== VIP1 (Inositol hexakisphosphate and diphosphoinositol-pentakisphosphate kinase) in Candida albicans ==

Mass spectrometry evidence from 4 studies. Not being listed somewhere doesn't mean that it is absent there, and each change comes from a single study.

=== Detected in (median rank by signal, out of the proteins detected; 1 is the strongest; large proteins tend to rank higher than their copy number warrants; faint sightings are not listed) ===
- cultured cells | #1200 of 3600 (3 studies, 1200 to 1900)
- bone marrow-derived macrophages (Mus musculus with Candida albicans) | #5100 of 9300 (1 study)

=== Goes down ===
- Spider medium vs YNB minimal medium, in Candida albicans SC5314 cells: 1.7x (n=4)